## ARL2BP, ADP ribosylation factor like GTPase 2 binding protein, Chlorocebus sabaeus [A0A0D9QY11]

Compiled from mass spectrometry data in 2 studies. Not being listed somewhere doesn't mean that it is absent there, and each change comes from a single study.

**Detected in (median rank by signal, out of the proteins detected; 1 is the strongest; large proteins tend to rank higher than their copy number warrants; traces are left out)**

Vero E6 cells (Chlorocebus sabaeus with Severe acute respiratory syndrome coronavirus 2) | no. 2600 of 6100 (1 study)
Vero E6 cells | no. 2800 of 6100 (1 study)
COS-7 cells | no. 5100 of 7900 (1 study)